## Syt12 (Synaptotagmin-12), Rattus norvegicus

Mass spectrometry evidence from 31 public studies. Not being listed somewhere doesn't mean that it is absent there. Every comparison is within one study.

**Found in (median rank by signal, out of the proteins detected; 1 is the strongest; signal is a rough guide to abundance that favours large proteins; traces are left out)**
• cerebellum molecular layer; #230 of 5100 (1 study)
• cerebellar white matter; #600 of 4900 (1 study)
• frontal cortex; #1400 of 5800 (2 studies, 1300 to 1600)
• lateral septum; #1200 of 3800 (1 study)
• spinal cord; #1500 of 5500 (4 studies, 790 to 2800)
• nucleus accumbens; #1700 of 5900 (2 studies, 1100 to 2300)
• brain; #1300 of 3300 (7 studies, 510 to 2400)
• hippocampus; #1700 of 4600 (8 studies, middle half 1500 to 1900)
• neocortex; #1600 of 3300 (1 study)
• medial prefrontal cortex; #2000 of 4500 (1 study)
• medial amygdala; #2000 of 4500 (1 study)
• cerebral cortex; #2400 of 3900 (1 study)
• neurointermediate lobe of pituitary; #4500 of 7400 (2 studies, 4100 to 5000)

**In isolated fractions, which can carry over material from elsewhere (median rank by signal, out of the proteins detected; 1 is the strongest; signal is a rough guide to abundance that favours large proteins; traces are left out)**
• brain, synaptic vesicles; #120 of 2300 (2 studies, 97 to 140)
• frontal cortex, synaptosomes; #850 of 6700 (1 study)
• hippocampus, synaptosomes; #490 of 2100 (1 study)

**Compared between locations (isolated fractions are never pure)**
• synaptic vesicle fraction vs synaptosome fraction [Rattus norvegicus brain]: 9.8x higher (n=3)
• liver vs brain [Rattus norvegicus]: quantified only in brain (n=8, technical repeats)